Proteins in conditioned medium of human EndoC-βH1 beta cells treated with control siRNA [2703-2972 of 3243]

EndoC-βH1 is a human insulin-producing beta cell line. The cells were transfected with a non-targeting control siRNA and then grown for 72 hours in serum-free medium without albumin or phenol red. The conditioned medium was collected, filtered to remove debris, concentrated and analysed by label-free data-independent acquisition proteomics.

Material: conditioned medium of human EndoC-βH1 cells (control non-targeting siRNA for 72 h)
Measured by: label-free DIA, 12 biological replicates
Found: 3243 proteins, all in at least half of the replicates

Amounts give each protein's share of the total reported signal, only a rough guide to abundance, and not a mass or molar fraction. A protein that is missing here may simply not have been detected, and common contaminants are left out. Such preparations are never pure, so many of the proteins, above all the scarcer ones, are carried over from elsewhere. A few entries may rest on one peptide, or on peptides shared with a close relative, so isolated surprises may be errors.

Rank	Gene	Name	Amount (ppm)	Seen in	Known location
2703	ARHGAP17	Rho GTPase-activating protein 17	25	12/12	membrane and cytoplasm
2704	TTC9C	Tetratricopeptide repeat protein 9C	25	12/12	
2705	SCAMP2	Secretory carrier-associated membrane protein 2	25	12/12	Golgi and recycling endosome membrane
2706	RNF2	E3 ubiquitin-protein ligase RING2	25	12/12	nucleus and cytoplasm
2707	NIP7	60S ribosome subunit biogenesis protein NIP7 homolog	25	10/12	nucleus and nucleolus
2708	ITGA1	Integrin alpha-1	25	12/12	membrane
2709	AKAP13	A-kinase anchor protein 13	25	12/12	cytoplasm and cytosol
2710	WDR54	WD repeat-containing protein 54	25	12/12	vesicle and cytoplasm
2711	KDM3B	Lysine-specific demethylase 3B	25	12/12	nucleus
2712	UBTF	Nucleolar transcription factor 1	25	11/12	nucleus and nucleolus
2713	CTNNA2	Catenin alpha-2	25	12/12	cell membrane and cytoplasm
2714	DNAJC2	DnaJ homolog subfamily C member 2	25	12/12	nucleus and cytoplasm
2715	COIL	Coilin	25	12/12	nucleus and cajal body
2716	CLIP1	CAP-Gly domain-containing linker protein 1	25	12/12	cytoplasm and cytoskeleton
2717	DIP2B	Disco-interacting protein 2 homolog B	25	12/12	cell projection and dendrite
2718	THYN1	Thymocyte nuclear protein 1	25	12/12	nucleus
2719	NANP	N-acylneuraminate-9-phosphatase	25	11/12	
2720	RAP2B	Ras-related protein Rap-2b	25	12/12	recycling endosome membrane
2721	DNAJC6	Auxilin	25	11/12	cytoplasmic vesicle and clathrin-coated vesicle
2722	APPL2	DCC-interacting protein 13-beta	25	12/12	early endosome membrane and nucleus
2723	FBLN5	Fibulin-5	24	11/12	secreted and extracellular space
2724	NCOR1	Nuclear receptor corepressor 1	24	12/12	nucleus
2725	RAB4A	Ras-related protein Rab-4A	24	11/12	membrane and cytoplasm
2726	UTP11	Probable U3 small nucleolar RNA-associated protein 11	24	11/12	nucleus and nucleolus
2727	CCDC85C	Coiled-coil domain-containing protein 85C	24	12/12	cell junction and tight junction
2728	ATF2	Cyclic AMP-dependent transcription factor ATF-2	24	12/12	nucleus and cytoplasm
2729	RBM17	Splicing factor 45	24	12/12	nucleus
2730	PAWR	PRKC apoptosis WT1 regulator protein	24	12/12	cytoplasm and nucleus
2731	CLPB	Mitochondrial disaggregase	24	11/12	mitochondrion
2732	CAD	Multifunctional protein CAD	24	12/12	cytoplasm and nucleus
2733	DNM2	Dynamin-2	24	12/12	cytoplasm and cytoskeleton
2734	ABAT	4-aminobutyrate aminotransferase, mitochondrial	24	12/12	mitochondrion
2735	VPS33A	Vacuolar protein sorting-associated protein 33A	24	12/12	cytoplasmic vesicle and late endosome membrane
2736	ADD1	Alpha-adducin	24	12/12	cytoplasm and cytoskeleton
2737	COMP	Cartilage oligomeric matrix protein	24	11/12	secreted and extracellular space
2738	TOR1B	Torsin-1B	24	12/12	endoplasmic reticulum and nucleus
2739	BAG5	BAG family molecular chaperone regulator 5	24	11/12	
2740	KYAT1	Kynurenine--oxoglutarate transaminase 1	24	11/12	cytoplasm and cytosol
2741	RPL36	Large ribosomal subunit protein eL36	24	11/12	cytoplasm and cytosol
2742	DIS3L2	DIS3-like exonuclease 2	24	12/12	cytoplasm and p-body
2743	UMPS	Uridine 5'-monophosphate synthase	24	12/12	
2744	ZC3H13	Zinc finger CCCH domain-containing protein 13	24	12/12	nucleus and nucleoplasm
2745	PFKL	ATP-dependent 6-phosphofructokinase, liver type	24	12/12	cytoplasm
2746	FLVCR1	Choline/ethanolamine transporter FLVCR1	24	12/12	cell membrane and mitochondrion
2747	FBL	rRNA 2'-O-methyltransferase fibrillarin	24	12/12	nucleus and nucleolus
2748	PARD3	Partitioning defective 3 homolog	24	12/12	cytoplasm and endomembrane system
2749	STAT1	Signal transducer and activator of transcription 1-alpha/beta	24	11/12	cytoplasm and nucleus
2750	OPA1	Dynamin-like GTPase OPA1, mitochondrial	24	12/12	mitochondrion
2751	SMPD1	Sphingomyelin phosphodiesterase	24	11/12	lysosome and lipid droplet
2752	MAP1A	Microtubule-associated protein 1A	24	12/12	cytoplasm and cytoskeleton
2753	KIAA1191	Putative monooxygenase p33MONOX	24	10/12	cytoplasm
2754	LGALS7	Galectin-7	24	11/12	cytoplasm and nucleus
2755	FNDC3A	Fibronectin type-III domain-containing protein 3A	24	11/12	Golgi
2756	THOC6	THO complex subunit 6	24	11/12	nucleus
2757	TBCE	Tubulin-specific chaperone E	24	11/12	cytoplasm and cytoskeleton
2758	PTPRD	Receptor-type tyrosine-protein phosphatase delta	24	11/12	membrane
2759	SAMHD1	Deoxynucleoside triphosphate triphosphohydrolase SAMHD1	24	12/12	nucleus and chromosome
2760	HNF1A	Hepatocyte nuclear factor 1-alpha	24	10/12	nucleus
2761	TXNDC15	Thioredoxin domain-containing protein 15	24	11/12	cell projection and cilium membrane
2762	NAA15	N-alpha-acetyltransferase 15, NatA auxiliary subunit	24	12/12	cytoplasm and nucleus
2763	MAN1B1	Endoplasmic reticulum mannosyl-oligosaccharide 1,2-alpha-mannosidase	24	11/12	endoplasmic reticulum
2764	TENM3	Teneurin-3	23	12/12	cell membrane and cell projection
2765	DIS3	Exosome complex exonuclease RRP44	23	12/12	cytoplasm and nucleus
2766	SOAT1	Sterol O-acyltransferase 1	23	12/12	endoplasmic reticulum
2767	BCOR	BCL-6 corepressor	23	12/12	nucleus
2768	LRSAM1	E3 ubiquitin-protein ligase LRSAM1	23	12/12	cytoplasm
2769	PHF2/PHF8	Lysine-specific demethylase PHF2	23	11/12	nucleus and nucleolus
2770	RBM6	RNA-binding protein 6	23	12/12	nucleus
2771	LRP1	Prolow-density lipoprotein receptor-related protein 1	23	12/12	cell membrane and membrane
2772	GATAD2B	Transcriptional repressor p66-beta	23	12/12	nucleus and chromosome
2773	ARFIP2	Arfaptin-2	23	12/12	Golgi
2774	NCOA6	Nuclear receptor coactivator 6	23	11/12	nucleus
2775	TRIP11	Thyroid receptor-interacting protein 11	23	12/12	Golgi and cytoplasm
2776	PPIL4	Peptidyl-prolyl cis-trans isomerase-like 4	23	12/12	nucleus
2777	DLGAP4	Disks large-associated protein 4	23	12/12	membrane
2778	KMT2D	Histone-lysine N-methyltransferase 2D	23	12/12	nucleus
2779	MON2	Protein MON2 homolog	23	12/12	early endosome membrane
2780	IRF6	Interferon regulatory factor 6	23	12/12	nucleus and cytoplasm
2781	COLGALT1	Procollagen galactosyltransferase 1	23	12/12	endoplasmic reticulum
2782	NOSIP	Nitric oxide synthase-interacting protein	23	12/12	cytoplasm and nucleus
2783	ZNF512B	Zinc finger protein 512B	23	11/12	nucleus
2784	WBP4	WW domain-binding protein 4	23	11/12	nucleus
2785	RNF114	E3 ubiquitin-protein ligase RNF114	23	10/12	cytoplasm and nucleus
2786	PJA2	E3 ubiquitin-protein ligase Praja-2	23	12/12	cytoplasm and cell membrane
2787	LYAR	Cell growth-regulating nucleolar protein	23	12/12	nucleus and nucleolus
2788	TCEAL4	Transcription elongation factor A protein-like 4	23	12/12	nucleus
2789	SEMA5A	Semaphorin-5A	23	12/12	membrane
2790	GOLGA3	Golgin subfamily A member 3	22	12/12	cytoplasm and Golgi
2791	YJU2	Splicing factor YJU2	22	12/12	nucleus
2792	MMTAG2	Multiple myeloma tumor-associated protein 2	22	12/12	
2793	TXNDC16	Thioredoxin domain-containing protein 16	22	10/12	secreted and endoplasmic reticulum
2794	GPATCH8	G patch domain-containing protein 8	22	12/12	
2795	ANKS1A	Ankyrin repeat and SAM domain-containing protein 1A	22	12/12	cytoplasm and cell projection
2796	POLR2B	DNA-directed RNA polymerase II subunit RPB2	22	12/12	nucleus
2797	USP9X	Ubiquitin carboxyl-terminal hydrolase 9X	22	12/12	cytoplasm and cytosol
2798	NUDCD2	NudC domain-containing protein 2	22	11/12	chromosome and centromere
2799	NPM3	Nucleoplasmin-3	22	11/12	nucleus and nucleolus
2800	MAPRE3	Microtubule-associated protein RP/EB family member 3	22	8/12	cytoplasm and cytoskeleton
2801	GAPVD1	GTPase-activating protein and VPS9 domain-containing protein 1	22	12/12	membrane and endosome
2802	FAM120A	Constitutive coactivator of PPAR-gamma-like protein 1	22	12/12	cytoplasm and cell membrane
2803	MMP24	Matrix metalloproteinase-24	22	11/12	cell membrane and Golgi
2804	SORL1	Sortilin-related receptor	22	12/12	Golgi and endosome membrane
2805	TIMP2	Metalloproteinase inhibitor 2	22	12/12	secreted
2806	ZYX	Zyxin	22	12/12	cytoplasm and cytoskeleton
2807	MBP	Myelin basic protein	22	12/12	myelin membrane and nucleus
2808	MCCC2	Methylcrotonoyl-CoA carboxylase beta chain, mitochondrial	22	11/12	mitochondrion
2809	WDR26	WD repeat-containing protein 26	22	12/12	cytoplasm and nucleus
2810	SIRPB1/SIRPA	Signal-regulatory protein beta-1	22	12/12	cell membrane
2811	VPS4A	Vacuolar protein sorting-associated protein 4A	22	12/12	late endosome membrane and midbody
2812	MPP1	55 kDa erythrocyte membrane protein	22	12/12	cell membrane and cell projection
2813	SNTB2	Beta-2-syntrophin	22	12/12	membrane and cytoplasmic vesicle
2814	ARHGEF16	Rho guanine nucleotide exchange factor 16	22	12/12	cytoplasm
2815	GALNT7	N-acetylgalactosaminyltransferase 7	22	11/12	Golgi
2816	CRELD2	Protein disulfide isomerase CRELD2	22	12/12	endoplasmic reticulum
2817	SMARCA5	SWI/SNF-related matrix-associated actin-dependent regulator of chromatin subfamily A member 5	22	12/12	nucleus and chromosome
2818	CD200	OX-2 membrane glycoprotein	22	12/12	cell membrane
2819	YY1	Transcriptional repressor protein YY1	22	12/12	nucleus
2820	NOMO3/NOMO1/NOMO2	BOS complex subunit NOMO3	22	12/12	endoplasmic reticulum
2821	ACAA2	3-ketoacyl-CoA thiolase, mitochondrial	22	12/12	mitochondrion
2822	UBXN4	UBX domain-containing protein 4	21	12/12	endoplasmic reticulum and nucleus
2823	ARSB	Arylsulfatase B	21	11/12	lysosome and cell surface
2824	LRRC40	Leucine-rich repeat-containing protein 40	21	12/12	
2825	BTN2A1	Butyrophilin subfamily 2 member A1	21	12/12	membrane
2826	CASTOR2	Cytosolic arginine sensor for mTORC1 subunit 2	21	12/12	cytoplasm and cytosol
2827	QRICH1	Transcriptional regulator QRICH1	21	11/12	nucleus and cytoplasm
2828	CCM2	Cerebral cavernous malformations 2 protein	21	12/12	cytoplasm
2829	Q6ZSR9	Uncharacterized protein FLJ45252	21	12/12	
2830	MLST8	Target of rapamycin complex subunit LST8	21	12/12	lysosome and cytoplasm
2831	CLP1	Polyribonucleotide 5'-hydroxyl-kinase Clp1	21	12/12	nucleus
2832	GLTPD2	Glycolipid transfer protein domain-containing protein 2	21	12/12	
2833	SYNJ2BP	Synaptojanin-2-binding protein	21	12/12	mitochondrion
2834	TRIP12	E3 ubiquitin-protein ligase TRIP12	21	12/12	nucleus and nucleoplasm
2835	COBLL1	Cordon-bleu protein-like 1	21	11/12	
2836	USP11	Ubiquitin carboxyl-terminal hydrolase 11	21	11/12	nucleus and cytoplasm
2837	EIF3D	Eukaryotic translation initiation factor 3 subunit D	21	12/12	cytoplasm
2838	LIPA	Lysosomal acid lipase/cholesteryl ester hydrolase	21	11/12	lysosome
2839	CNOT1	CCR4-NOT transcription complex subunit 1	21	12/12	cytoplasm and p-body
2840	PRR36	Proline-rich protein 36	21	11/12	
2841	POP1	Ribonucleases P/MRP protein subunit POP1	21	11/12	nucleus and nucleolus
2842	GALT	Galactose-1-phosphate uridylyltransferase	21	12/12	
2843	LFNG	Beta-1,3-N-acetylglucosaminyltransferase lunatic fringe	21	12/12	Golgi
2844	BIRC6	Dual E2 ubiquitin-conjugating enzyme/E3 ubiquitin-protein ligase BIRC6	21	12/12	Golgi and endosome
2845	ISOC2	Isochorismatase domain-containing protein 2	21	10/12	cytoplasm and nucleus
2846	POMC	Pro-opiomelanocortin	21	12/12	secreted
2847	ERLEC1	Endoplasmic reticulum lectin 1	21	12/12	endoplasmic reticulum
2848	ANXA11	Annexin A11	20	11/12	cytoplasm and melanosome
2849	BMP2	Bone morphogenetic protein 2	20	12/12	secreted
2850	ZC3H14	Zinc finger CCCH domain-containing protein 14	20	12/12	nucleus and cytoplasm
2851	GNA11	Guanine nucleotide-binding protein subunit alpha-11	20	11/12	cell membrane and cytoplasm
2852	DNAH8	Dynein axonemal heavy chain 8	20	12/12	cytoplasm and cytoskeleton
2853	TCF20	Transcription factor 20	20	12/12	nucleus
2854	SMC4	Structural maintenance of chromosomes protein 4	20	11/12	nucleus and cytoplasm
2855	WDR18	WD repeat-containing protein 18	20	10/12	nucleus and nucleolus
2856	MED4	Mediator of RNA polymerase II transcription subunit 4	20	12/12	nucleus
2857	SUPT6H	Transcription elongation factor SPT6	20	12/12	nucleus
2858	SOWAHC	Ankyrin repeat domain-containing protein SOWAHC	20	12/12	
2859	PRKRIP1	PRKR-interacting protein 1	20	12/12	nucleus and nucleolus
2860	TP53I11	Tumor protein p53-inducible protein 11	20	12/12	membrane
2861	XIAP	E3 ubiquitin-protein ligase XIAP	20	12/12	cytoplasm and nucleus
2862	SMIM12	Small integral membrane protein 12	20	12/12	membrane
2863	BRAF	Serine/threonine-protein kinase B-raf	20	12/12	nucleus and cytoplasm
2864	ANK2/AFG3L2	Ankyrin-2	20	12/12	cytoplasm and cytoskeleton
2865	SCAMP3	Secretory carrier-associated membrane protein 3	20	12/12	membrane
2866	WASHC4	WASH complex subunit 4	20	11/12	early endosome
2867	TLE4	Transducin-like enhancer protein 4	20	12/12	nucleus
2868	ST8SIA4	CMP-N-acetylneuraminate-poly-alpha-2,8-sialyltransferase	20	12/12	Golgi and secreted
2869	LRRC4B	Leucine-rich repeat-containing protein 4B	20	12/12	membrane and presynaptic cell membrane
2870	HEATR3	HEAT repeat-containing protein 3	20	11/12	
2871	TIMM50	Mitochondrial import inner membrane translocase subunit TIM50	20	12/12	mitochondrion and nucleus
2872	RAP1GDS1	Rap1 GTPase-GDP dissociation stimulator 1	20	12/12	cytoplasm and cytosol
2873	KRR1	KRR1 small subunit processome component homolog	20	12/12	nucleus and nucleolus
2874	NICOL1	NELL2-interacting cell ontogeny regulator 1	20	9/12	secreted and cytoplasm
2875	OPTN	Optineurin	20	12/12	cytoplasm and perinuclear region
2876	DIAPH1	Protein diaphanous homolog 1	20	12/12	cell membrane and cell projection
2877	AZGP1	Zinc-alpha-2-glycoprotein	20	10/12	secreted
2878	TRIP10	Cdc42-interacting protein 4	20	12/12	cytoplasm and cytoskeleton
2879	MPHOSPH6	M-phase phosphoprotein 6	19	11/12	nucleus and nucleolus
2880	STXBP2	Syntaxin-binding protein 2	19	12/12	
2881	LSM5	U6 snRNA-associated Sm-like protein LSm5	19	12/12	nucleus
2882	CDH8	Cadherin-8	19	11/12	cell membrane
2883	RPS15	Small ribosomal subunit protein uS19	19	11/12	cytoplasm
2884	CABIN1	Calcineurin-binding protein cabin-1	19	12/12	nucleus
2885	BCAT2	Branched-chain-amino-acid aminotransferase, mitochondrial	19	12/12	mitochondrion
2886	ENOSF1	Mitochondrial enolase superfamily member 1	19	12/12	mitochondrion
2887	NCS1	Neuronal calcium sensor 1	19	12/12	Golgi and postsynaptic density
2888	BCKDK	Branched-chain alpha-ketoacid dehydrogenase kinase	19	11/12	mitochondrion
2889	MVB12B	Multivesicular body subunit 12B	19	12/12	endosome and late endosome membrane
2890	SEPTIN6	Septin-6	19	12/12	cytoplasm and cytoskeleton
2891	C2CD5	C2 domain-containing protein 5	19	12/12	cytoplasmic vesicle membrane and cytoplasm
2892	VAMP8	Vesicle-associated membrane protein 8	19	12/12	lysosome and early endosome membrane
2893	SLC18A3	Vesicular acetylcholine transporter	19	12/12	cytoplasmic vesicle and secretory vesicle
2894	AAR2	Protein AAR2 homolog	19	11/12	
2895	BABAM2	BRISC and BRCA1-A complex member 2	19	11/12	cytoplasm and nucleus
2896	SPAST	Spastin	19	12/12	membrane and endoplasmic reticulum
2897	CAMK2B	Calcium/calmodulin-dependent protein kinase type II subunit beta	19	10/12	cytoplasm and cytoskeleton
2898	ATXN3	Ataxin-3	19	12/12	nucleus and lysosome
2899	LRIF1	Ligand-dependent nuclear receptor-interacting factor 1	19	12/12	chromosome and nucleus
2900	MRPS23	Small ribosomal subunit protein mS23	19	11/12	mitochondrion
2901	TIGAR	Fructose-2,6-bisphosphatase TIGAR	19	10/12	cytoplasm and nucleus
2902	CRACD	Capping protein-inhibiting regulator of actin dynamics	19	12/12	cytoplasm and cytosol
2903	CEACAM1	Cell adhesion molecule CEACAM1	19	10/12	cell membrane and lateral cell membrane
2904	AKT1	RAC-alpha serine/threonine-protein kinase	19	12/12	cytoplasm and nucleus
2905	NUDT13	NAD(P)H pyrophosphatase NUDT13, mitochondrial	19	12/12	mitochondrion
2906	WDFY1	WD repeat and FYVE domain-containing protein 1	19	12/12	early endosome
2907	TBCD	Tubulin-specific chaperone D	19	11/12	cell junction and tight junction
2908	GOLGA1	Golgin subfamily A member 1	19	12/12	Golgi and cytoplasmic vesicle
2909	OSGEP	tRNA N6-adenosine threonylcarbamoyltransferase	19	12/12	cytoplasm and nucleus
2910	IGFBP3	Insulin-like growth factor-binding protein 3	19	12/12	secreted and nucleus
2911	TSPYL5	Testis-specific Y-encoded-like protein 5	19	12/12	
2912	SMAD4	Mothers against decapentaplegic homolog 4	19	12/12	cytoplasm and nucleus
2913	PDS5A	Sister chromatid cohesion protein PDS5 homolog A	19	12/12	nucleus
2914	RNF213	E3 ubiquitin-protein ligase RNF213	19	12/12	cytoplasm and cytosol
2915	LACTB	Serine beta-lactamase-like protein LACTB, mitochondrial	19	11/12	mitochondrion
2916	IDS	Iduronate 2-sulfatase	19	11/12	lysosome
2917	NUP210	Nuclear pore membrane glycoprotein 210	18	12/12	nucleus and nuclear pore complex
2918	UBE2O	(E3-independent) E2 ubiquitin-conjugating enzyme	18	11/12	cytoplasm and nucleus
2919	WDR82	WD repeat-containing protein 82	18	11/12	nucleus and chromosome
2920	WRAP53	Telomerase Cajal body protein 1	18	11/12	nucleus and cajal body
2921	TOMM20	Mitochondrial import receptor subunit TOM20 homolog	18	10/12	mitochondrion
2922	AKT3	RAC-gamma serine/threonine-protein kinase	18	11/12	nucleus and cytoplasm
2923	RALGAPA1	Ral GTPase-activating protein subunit alpha-1	18	11/12	cytoplasm and nucleus
2924	PPP1R21	Protein phosphatase 1 regulatory subunit 21	18	12/12	early endosome
2925	TAOK1	Serine/threonine-protein kinase TAO1	18	12/12	cytoplasm
2926	VRK1	Serine/threonine-protein kinase VRK1	18	11/12	nucleus and cytoplasm
2927	EMILIN3	EMILIN-3	18	12/12	secreted and extracellular space
2928	TXNDC9	Thioredoxin domain-containing protein 9	18	11/12	cytoplasm and nucleus
2929	RPP30	Ribonuclease P protein subunit p30	18	12/12	nucleus and nucleolus
2930	MAN2A2	Alpha-mannosidase 2x	18	10/12	Golgi
2931	MTCL3	Microtubule cross-linking factor 3	18	11/12	membrane
2932	PALLD	Palladin	18	12/12	cytoplasm and cytoskeleton
2933	UAP1	UDP-N-acetylhexosamine pyrophosphorylase	18	12/12	cytoplasm and cytosol
2934	DLG2	Disks large homolog 2	18	11/12	cell membrane and postsynaptic density
2935	ATP5PD	ATP synthase peripheral stalk subunit d, mitochondrial	18	11/12	mitochondrion
2936	PTP4A2/PTP4A1	Protein tyrosine phosphatase type IVA 2	18	12/12	cell membrane and early endosome
2937	CPSF3	Cleavage and polyadenylation specificity factor subunit 3	18	12/12	nucleus
2938	NXF1	Nuclear RNA export factor 1	18	12/12	nucleus and nucleoplasm
2939	RERE	Arginine-glutamic acid dipeptide repeats protein	18	12/12	nucleus
2940	STARD7	StAR-related lipid transfer protein 7, mitochondrial	18	10/12	mitochondrion
2941	ITFG1	T-cell immunomodulatory protein	18	11/12	secreted and membrane
2942	TASOR	Protein TASOR	18	11/12	nucleus and chromosome
2943	PLCG2	1-phosphatidylinositol 4,5-bisphosphate phosphodiesterase gamma-2	18	10/12	membrane raft
2944	USP24	Ubiquitin carboxyl-terminal hydrolase 24	18	10/12	
2945	TM9SF3	Transmembrane 9 superfamily member 3	18	11/12	membrane
2946	CDH16	Cadherin-16	18	12/12	cell membrane
2947	GOLGA2	Golgin subfamily A member 2	18	12/12	Golgi and endoplasmic reticulum
2948	PPP6C	Serine/threonine-protein phosphatase 6 catalytic subunit	18	12/12	mitochondrion and cytoplasm
2949	CEP170	Centrosomal protein of 170 kDa	18	12/12	cytoplasm and cytoskeleton
2950	LIN7A	Protein lin-7 homolog A	17	12/12	cell membrane and basolateral cell membrane
2951	EXOSC6	Exosome complex component MTR3	17	12/12	cytoplasm and nucleus
2952	UBR4	E3 ubiquitin-protein ligase UBR4	17	12/12	cytoplasm and cytoskeleton
2953	KIRREL2	Kin of IRRE-like protein 2	17	12/12	cell membrane
2954	CMC4	Cx9C motif-containing protein 4	17	12/12	mitochondrion
2955	NAXD	ATP-dependent (S)-NAD(P)H-hydrate dehydratase	17	11/12	mitochondrion
2956	CYP20A1	Cytochrome P450 20A1	17	12/12	membrane
2957	PABIR1	PPP2R1A-PPP2R2A-interacting phosphatase regulator 1	17	12/12	nucleus and cytoplasm
2958	PIP4K2C	Phosphatidylinositol 5-phosphate 4-kinase type-2 gamma	17	11/12	endoplasmic reticulum and cytoplasm
2959	RABGEF1	Rab5 GDP/GTP exchange factor	17	12/12	cytoplasm and early endosome
2960	TPST1	Protein-tyrosine sulfotransferase 1	17	12/12	Golgi
2961	RCOR3	REST corepressor 3	17	11/12	nucleus
2962	CCDC82	Coiled-coil domain-containing protein 82	17	12/12	
2963	LGMN	Legumain	17	12/12	lysosome
2964	SGF29	SAGA-associated factor 29	17	12/12	nucleus
2965	DPP9	Dipeptidyl peptidase 9	17	11/12	cytoplasm and cytosol
2966	KHDC4	KH homology domain-containing protein 4	17	10/12	nucleus and cytoplasm
2967	FSD1	Fibronectin type III and SPRY domain-containing protein 1	17	12/12	cytoplasm and cytoskeleton
2968	FAM20B	Glycosaminoglycan xylosylkinase	17	11/12	Golgi
2969	MIS12	Protein MIS12 homolog	17	12/12	chromosome and centromere
2970	MED1	Mediator of RNA polymerase II transcription subunit 1	17	12/12	nucleus
2971	PPIL3	Peptidyl-prolyl cis-trans isomerase-like 3	17	11/12	
2972	EPN2	Epsin-2	17	12/12	cytoplasm and cytoplasmic vesicle